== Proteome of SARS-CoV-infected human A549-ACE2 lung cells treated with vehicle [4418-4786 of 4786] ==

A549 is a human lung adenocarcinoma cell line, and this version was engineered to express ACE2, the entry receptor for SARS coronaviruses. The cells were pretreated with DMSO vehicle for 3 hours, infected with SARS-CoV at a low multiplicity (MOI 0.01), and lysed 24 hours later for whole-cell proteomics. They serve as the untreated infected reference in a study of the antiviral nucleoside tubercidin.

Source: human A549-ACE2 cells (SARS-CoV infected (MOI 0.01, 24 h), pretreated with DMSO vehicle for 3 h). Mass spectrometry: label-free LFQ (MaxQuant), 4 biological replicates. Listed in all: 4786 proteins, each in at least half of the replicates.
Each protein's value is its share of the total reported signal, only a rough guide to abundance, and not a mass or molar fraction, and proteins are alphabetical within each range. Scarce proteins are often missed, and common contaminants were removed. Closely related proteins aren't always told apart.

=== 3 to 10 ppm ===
symbol,protein
ABCG2,Broad substrate specificity ATP-binding cassette transporter ABCG2
AHR,Aryl hydrocarbon receptor
AMFR,E3 ubiquitin-protein ligase AMFR
ANAPC10,Anaphase-promoting complex subunit 10
ANAPC5,Anaphase-promoting complex subunit 5
ANXA13,Annexin A13
AP1G2,AP-1 complex subunit gamma-like 2
APOOL,MICOS complex subunit MIC27
BCAP29,B-cell receptor-associated protein 29
BCL2L15,Bcl-2-like protein 15
BLOC1S1,Biogenesis of lysosome-related organelles complex 1 subunit 1
BRAP,BRCA1-associated protein
BRD2,Bromodomain-containing protein 2
BRD8,Bromodomain-containing protein 8
BTBD2/BTBD1,BTB/POZ domain-containing protein 2
C19orf25,UPF0449 protein C19orf25
C2orf49,Ashwin
CCDC88A,Girdin
CCND3,G1/S-specific cyclin-D3
CDC34,Ubiquitin-conjugating enzyme E2 R1
CDCA2,Cell division cycle-associated protein 2
CDCA8,Borealin
CDH2,Cadherin-2
CDKN2C,Cyclin-dependent kinase 4 inhibitor C
CDYL,Chromodomain Y-like protein
CENPF,Centromere protein F
CENPH,Centromere protein H
CEP131,Centrosomal protein of 131 kDa
CHEK1,Serine/threonine-protein kinase Chk1
CLDND1,Claudin domain-containing protein 1
CMTR1,Cap-specific mRNA (nucleoside-2'-O-)-methyltransferase 1
CNNM3,Metal transporter CNNM3
COG2,Conserved oligomeric Golgi complex subunit 2
CRIPT,Cysteine-rich PDZ-binding protein
CROT,Peroxisomal carnitine O-octanoyltransferase
CYFIP2,Cytoplasmic FMR1-interacting protein 2
DCP1A,mRNA-decapping enzyme 1A
DEGS1,Sphingolipid delta(4)-desaturase DES1
DHRSX,Polyprenol dehydrogenase
DNAAF2,Protein kintoun
DNTTIP1,Deoxynucleotidyltransferase terminal-interacting protein 1
DOCK10,Dedicator of cytokinesis protein 10
DPCD,Protein DPCD
DPH1,2-(3-amino-3-carboxypropyl)histidine synthase subunit 1
DTWD2,tRNA-uridine aminocarboxypropyltransferase 2
EEF1AKMT2,EEF1A lysine methyltransferase 2
EHMT2,Histone-lysine N-methyltransferase EHMT2
ENDOG,"Endonuclease G, mitochondrial"
ERRFI1,ERBB receptor feedback inhibitor 1
F8A1,40-kDa huntingtin-associated protein
FBXO3,F-box only protein 3
FBXO30,F-box only protein 30
FBXW9,F-box/WD repeat-containing protein 9
FGD6,"FYVE, RhoGEF and PH domain-containing protein 6"
FITM2,Acyl-coenzyme A diphosphatase FITM2
FNBP1L,Formin-binding protein 1-like
GALNT10,Polypeptide N-acetylgalactosaminyltransferase 10
GGCX,Vitamin K-dependent gamma-carboxylase
GNB1L,Guanine nucleotide-binding protein subunit beta-like protein 1
GUSB,Beta-glucuronidase
HDAC6,Protein deacetylase HDAC6
HPS3,BLOC-2 complex member HPS3
INPP4B,Inositol polyphosphate 4-phosphatase type II
INTS1,Integrator complex subunit 1
INTS6,Integrator complex subunit 6
IRAK4,Interleukin-1 receptor-associated kinase 4
IRF2BPL,Probable E3 ubiquitin-protein ligase IRF2BPL
IRS1,Insulin receptor substrate 1
KDM2A,Lysine-specific demethylase 2A
KIFAP3,Kinesin-associated protein 3
KMT2A,Histone-lysine N-methyltransferase 2A
LGR4,Leucine-rich repeat-containing G-protein coupled receptor 4
LHPP,Phospholysine phosphohistidine inorganic pyrophosphate phosphatase
LLGL1,Lethal(2) giant larvae protein homolog 1
LRWD1,Leucine-rich repeat and WD repeat-containing protein 1
MAN2B1,Lysosomal alpha-mannosidase
MAP3K2,Mitogen-activated protein kinase kinase kinase 2
MARCHF5,E3 ubiquitin-protein ligase MARCHF5
MBP,Myelin basic protein
MEA1,Male-enhanced antigen 1
MED15,Mediator of RNA polymerase II transcription subunit 15
MEF2D,Myocyte-specific enhancer factor 2D
METTL26,Methyltransferase-like 26
MGA,MAX gene-associated protein
MICA,MHC class I polypeptide-related sequence A
MIEF1,Mitochondrial ribosome and complex I assembly factor AltMIEF1
MKLN1,Muskelin
MOCS3,Adenylyltransferase and sulfurtransferase MOCS3
MRPL34,Large ribosomal subunit protein bL34m
MSMO1,Methylsterol monooxygenase 1
MTM1,Myotubularin
MTRES1,Mitochondrial transcription rescue factor 1
MYH14,Myosin-14
MYO19,Unconventional myosin-XIX
NAA20,N-alpha-acetyltransferase 20
NCS1,Neuronal calcium sensor 1
NEPRO,Nucleolus and neural progenitor protein
NIPBL,Nipped-B-like protein
NR2F2/NR2F1,COUP transcription factor 2
NRG1,"Pro-neuregulin-1, membrane-bound isoform"
NRSN2,Neurensin-2
NSRP1,Nuclear speckle splicing regulatory protein 1
NT5C3B,7-methylguanosine phosphate-specific 5'-nucleotidase
NT5DC3,5'-nucleotidase domain-containing protein 3
NUBPL,Iron-sulfur cluster transfer protein NUBPL
OXNAD1,Oxidoreductase NAD-binding domain-containing protein 1
OXR1,Oxidation resistance protein 1
PAAF1,Proteasomal ATPase-associated factor 1
PATJ,InaD-like protein
PAXBP1,PAX3- and PAX7-binding protein 1
PDF,"Peptide deformylase, mitochondrial"
PDK3,"[Pyruvate dehydrogenase (acetyl-transferring)] kinase isozyme 3, mitochondrial"
PHC3,Polyhomeotic-like protein 3
PIGO,"GPI ethanolamine phosphate transferase 3, catalytic subunit"
PIP5K1A,Phosphatidylinositol 4-phosphate 5-kinase type-1 alpha
PLAU,Urokinase-type plasminogen activator
PLCD3,"1-phosphatidylinositol 4,5-bisphosphate phosphodiesterase delta-3"
POLE,DNA polymerase epsilon catalytic subunit A
POLG,DNA polymerase subunit gamma-1
PPP1R2/PPP1R2B,Protein phosphatase inhibitor 2
PPP1R21,Protein phosphatase 1 regulatory subunit 21
PPP4R3B,Serine/threonine-protein phosphatase 4 regulatory subunit 3B
PRPF38B,Pre-mRNA-splicing factor 38B
PRPF39,Pre-mRNA-processing factor 39
PRSS23,Serine protease 23
PSMG3,Proteasome assembly chaperone 3
PTGR3,Prostaglandin reductase 3
PTPRM,Receptor-type tyrosine-protein phosphatase mu
RASA1,Ras GTPase-activating protein 1
RBM45,RNA-binding protein 45
RFK,Riboflavin kinase
RILPL1,RILP-like protein 1
RNF5,E3 ubiquitin-protein ligase RNF5
RPS6KA4,Ribosomal protein S6 kinase alpha-4
RPUSD2,Pseudouridylate synthase RPUSD2
RWDD1,RWD domain-containing protein 1
SDF2,Stromal cell-derived factor 2
SNCA,Alpha-synuclein
SNRNP27,U4/U6.U5 small nuclear ribonucleoprotein 27 kDa protein
SP100,Nuclear autoantigen Sp-100
SPAG1,Sperm-associated antigen 1
SPAST,Spastin
SRBD1,S1 RNA-binding domain-containing protein 1
SRCAP,Helicase SRCAP
STK26,Serine/threonine-protein kinase 26
TAF6,Transcription initiation factor TFIID subunit 6
TBC1D22A,TBC1 domain family member 22A
TDRP,Testis development-related protein
TEFM,"Transcription elongation factor, mitochondrial"
THEM4,Acyl-coenzyme A thioesterase THEM4
TMEM87A,Transmembrane protein 87A
TNRC6A,Trinucleotide repeat-containing gene 6A protein
TOP3B,DNA topoisomerase 3-beta-1
TRIM3,Tripartite motif-containing protein 3
TRIM65,E3 ubiquitin-protein ligase TRIM65
TRIM9,E3 ubiquitin-protein ligase TRIM9
TRIO,Triple functional domain protein
TSPAN15,Tetraspanin-15
TTI2,TELO2-interacting protein 2
TTYH3,Protein tweety homolog 3
UBL7,Ubiquitin-like protein 7
UQCC2,Ubiquinol-cytochrome c reductase complex assembly factor 2
USE1,Vesicle transport protein USE1
USF2,Upstream stimulatory factor 2
VKORC1L1,Vitamin K epoxide reductase complex subunit 1-like protein 1
VPS41,Vacuolar protein sorting-associated protein 41 homolog
VRK2,Serine/threonine-protein kinase VRK2
WAPL,Wings apart-like protein homolog
WDR81,WD repeat-containing protein 81
WRAP53,Telomerase Cajal body protein 1
YBEY,Endoribonuclease YbeY
ZBTB11,Zinc finger and BTB domain-containing protein 11
ZNF146,Zinc finger protein OZF
ZNF148,Zinc finger protein 148
ZNF48,Zinc finger protein 48
ZNF592,Zinc finger protein 592
ZNF609,Zinc finger protein 609
ZNF687,Zinc finger protein 687
ZNHIT3,Zinc finger HIT domain-containing protein 3

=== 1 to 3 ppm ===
gene,name
ABHD16A,Phosphatidylserine lipase ABHD16A
ABHD6,Monoacylglycerol lipase ABHD6
ABL1,Tyrosine-protein kinase ABL1
ABRAXAS1,BRCA1-A complex subunit Abraxas 1
ADD3,Gamma-adducin
AKAP10,"A-kinase anchor protein 10, mitochondrial"
ALKBH2,DNA oxidative demethylase ALKBH2
ANAPC16,Anaphase-promoting complex subunit 16
ANKZF1,tRNA endonuclease ANKZF1
APC,Adenomatous polyposis coli protein
ARHGEF40,Rho guanine nucleotide exchange factor 40
ARRB2,Beta-arrestin-2
ASAP2,"Arf-GAP with SH3 domain, ANK repeat and PH domain-containing protein 2"
ATP2B4,Plasma membrane calcium-transporting ATPase 4
ATP6V0A2,V-type proton ATPase 116 kDa subunit a 2
ATPAF2,ATP synthase mitochondrial F1 complex assembly factor 2
BORCS5,BLOC-1-related complex subunit 5
BORCS7,BLOC-1-related complex subunit 7
C18orf21,UPF0711 protein C18orf21
C1GALT1,Glycoprotein-N-acetylgalactosamine 3-beta-galactosyltransferase 1
C3orf38,Uncharacterized protein C3orf38
C5orf24,UPF0461 protein C5orf24
CAMK1D,Calcium/calmodulin-dependent protein kinase type 1D
CANT1,Soluble calcium-activated nucleotidase 1
CCDC134,Coiled-coil domain-containing protein 134
CDK16,Cyclin-dependent kinase 16
CEP85,Centrosomal protein of 85 kDa
CFAP298,Cilia- and flagella-associated protein 298
CHDH,"Choline dehydrogenase, mitochondrial"
CHMP4C,Charged multivesicular body protein 4c
CKB,Creatine kinase B-type
CREBBP,CREB-binding protein
CRYL1,Lambda-crystallin homolog
CUEDC2,CUE domain-containing protein 2
CYBA,Cytochrome b-245 light chain
CYP20A1,Cytochrome P450 20A1
CYTH2,Cytohesin-2
DAP,Death-associated protein 1
DCAF11,DDB1- and CUL4-associated factor 11
DENND1A,DENN domain-containing protein 1A
DHPS,Deoxyhypusine synthase
DHRS7B,Dehydrogenase/reductase SDR family member 7B
DNAJC17,DnaJ homolog subfamily C member 17
DPH2,2-(3-amino-3-carboxypropyl)histidine synthase subunit 2
EEF2K,Eukaryotic elongation factor 2 kinase
ELP4,Elongator complex protein 4
EPB41L5,Band 4.1-like protein 5
ERCC1,DNA excision repair protein ERCC-1
ERCC3,General transcription and DNA repair factor IIH helicase/translocase subunit XPB
EYA3,Protein phosphatase EYA3
EYA4,Protein phosphatase EYA4
EZH2,Histone-lysine N-methyltransferase EZH2
FAM120B,Constitutive coactivator of peroxisome proliferator-activated receptor gamma
FAM76B,Protein FAM76B
FBXO7,F-box only protein 7
FHIP2B,FHF complex subunit HOOK-interacting protein 2B
FIBP,Acidic fibroblast growth factor intracellular-binding protein
FLVCR1,Choline/ethanolamine transporter FLVCR1
FOXJ3,Forkhead box protein J3
FOXRED1,FAD-dependent oxidoreductase domain-containing protein 1
GJA1,Gap junction alpha-1 protein
GKAP1,G kinase-anchoring protein 1
GPALPP1,GPALPP motifs-containing protein 1
GPT2,Alanine aminotransferase 2
GRB10,Growth factor receptor-bound protein 10
GTF2H1,General transcription factor IIH subunit 1
HAUS3,HAUS augmin-like complex subunit 3
HMG20A,High mobility group protein 20A
INPP5K,Inositol polyphosphate 5-phosphatase K
ITM2C,Integral membrane protein 2C
KCTD3,BTB/POZ domain-containing protein KCTD3
KIAA1671,Uncharacterized protein KIAA1671
KIAA2013,Uncharacterized protein KIAA2013
LBH,Protein LBH
LRRC41,Leucine-rich repeat-containing protein 41
MACO1,Macoilin
MACROD1,ADP-ribose glycohydrolase MACROD1
MCCC1,"Methylcrotonoyl-CoA carboxylase subunit alpha, mitochondrial"
MED17,Mediator of RNA polymerase II transcription subunit 17
MED23,Mediator of RNA polymerase II transcription subunit 23
MED24,Mediator of RNA polymerase II transcription subunit 24
MINK1,Misshapen-like kinase 1
MKRN2,E3 ubiquitin-protein ligase makorin-2
MRPL33,Large ribosomal subunit protein bL33m
MRPL40,Large ribosomal subunit protein mL40
MT-ND4,NADH-ubiquinone oxidoreductase chain 4
MTARC2,Mitochondrial amidoxime reducing component 2
MYO10,Unconventional myosin-X
NAT14,Probable N-acetyltransferase 14
NCAPD3,Condensin-2 complex subunit D3
NCDN,Neurochondrin
NCKIPSD,NCK-interacting protein with SH3 domain
NF2,Merlin
NFATC2IP,NFATC2-interacting protein
NRDE2,Nuclear exosome regulator NRDE2
NUDT4,Diphosphoinositol polyphosphate phosphohydrolase 2
NUF2,Kinetochore protein Nuf2
OSBPL10,Oxysterol-binding protein-related protein 10
PARP14,Protein mono-ADP-ribosyltransferase PARP14
PBX1,Pre-B-cell leukemia transcription factor 1
PCGF5,Polycomb group RING finger protein 5
PDCL,Phosducin-like protein
PDE6D,"Retinal rod rhodopsin-sensitive cGMP 3',5'-cyclic phosphodiesterase subunit delta"
PHACTR4,Phosphatase and actin regulator 4
PHF23,PHD finger protein 23
PHLDA3,Pleckstrin homology-like domain family A member 3
PIK3R2,Phosphatidylinositol 3-kinase regulatory subunit beta
PJA2,E3 ubiquitin-protein ligase Praja-2
PLCG2,"1-phosphatidylinositol 4,5-bisphosphate phosphodiesterase gamma-2"
PLEKHF1,Pleckstrin homology domain-containing family F member 1
PLIN2,Perilipin-2
PNISR,Arginine/serine-rich protein PNISR
POLR3A,DNA-directed RNA polymerase III subunit RPC1
POLR3F,DNA-directed RNA polymerase III subunit RPC6
PPP1R13L,RelA-associated inhibitor
PRKD2,Serine/threonine-protein kinase D2
PRPF18,Pre-mRNA-splicing factor 18
PTAR1,Protein prenyltransferase alpha subunit repeat-containing protein 1
PTBP2,Polypyrimidine tract-binding protein 2
PTPN9,Tyrosine-protein phosphatase non-receptor type 9
PTPRK,Receptor-type tyrosine-protein phosphatase kappa
PTPRS,Receptor-type tyrosine-protein phosphatase S
PYGO2,Pygopus homolog 2
R3HDM1,R3H domain-containing protein 1
RAPGEF6,Rap guanine nucleotide exchange factor 6
REEP4,Receptor expression-enhancing protein 4
RFTN1,Raftlin
RIC8B,Chaperone Ric-8B
RIPK2,Receptor-interacting serine/threonine-protein kinase 2
RIPOR1,Rho family-interacting cell polarization regulator 1
RMC1,Regulator of MON1-CCZ1 complex
RPAIN,RPA-interacting protein
SBF1,Myotubularin-related protein 5
SCEL,Sciellin
SCRN3,Secernin-3
SELENOO,"Protein adenylyltransferase SelO, mitochondrial"
SFR1,Swi5-dependent recombination DNA repair protein 1 homolog
SH3RF1,E3 ubiquitin-protein ligase SH3RF1
SLC12A9,Solute carrier family 12 member 9
SLC20A1,Sodium-dependent phosphate transporter 1
SLC23A2,Solute carrier family 23 member 2
SLC26A2,Sulfate transporter
SLC29A2,Equilibrative nucleoside transporter 2
SLC30A6,Zinc transporter 6
SLMAP,Sarcolemmal membrane-associated protein
SMN1,Survival motor neuron protein
SNX18,Sorting nexin-18
SNX7,Sorting nexin-7
SOCS6,Suppressor of cytokine signaling 6
STARD7,"StAR-related lipid transfer protein 7, mitochondrial"
STAT2,Signal transducer and activator of transcription 2
STAT5B,Signal transducer and activator of transcription 5B
STAT6,Signal transducer and activator of transcription 6
TAF4,Transcription initiation factor TFIID subunit 4
TAF7,Transcription initiation factor TFIID subunit 7
TBC1D20,TBC1 domain family member 20
TCF12,Transcription factor 12
TMEM222,Transmembrane protein 222
TRAPPC11,Trafficking protein particle complex subunit 11
TRAPPC8,Trafficking protein particle complex subunit 8
TRMU,Mitochondrial tRNA-specific 2-thiouridylase 1
TTC28,Tetratricopeptide repeat protein 28
TTF2,Transcription termination factor 2
UBXN8,UBX domain-containing protein 8
UNC13D,Protein unc-13 homolog D
URGCP,Up-regulator of cell proliferation
USP36,Ubiquitin carboxyl-terminal hydrolase 36
VAMP8,Vesicle-associated membrane protein 8
VPS37B,Vacuolar protein sorting-associated protein 37B
VPS39,Vam6/Vps39-like protein
WWP2,NEDD4-like E3 ubiquitin-protein ligase WWP2
XXYLT1,Xyloside xylosyltransferase 1
YIF1A,Protein YIF1A
YIF1B,Protein YIF1B
ZBTB21,Zinc finger and BTB domain-containing protein 21
ZFX/ZFY,Zinc finger X-chromosomal protein
ZFYVE1,Zinc finger FYVE domain-containing protein 1
ZGPAT,Zinc finger CCCH-type with G patch domain-containing protein
ZMIZ1,Zinc finger MIZ domain-containing protein 1
ZMYM2,Zinc finger MYM-type protein 2
ZNF280D,Zinc finger protein 280D
ZNF830,Zinc finger protein 830
ZNHIT6,Box C/D snoRNA protein 1

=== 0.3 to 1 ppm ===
symbol,description
ARID4B,AT-rich interactive domain-containing protein 4B
HDHD2,Haloacid dehalogenase-like hydrolase domain-containing protein 2
IFRD2,Interferon-related developmental regulator 2
MALSU1,Mitochondrial assembly of ribosomal large subunit protein 1
ORC5,Origin recognition complex subunit 5
SELENBP1,Methanethiol oxidase
ZFC3H1,Zinc finger C3H1 domain-containing protein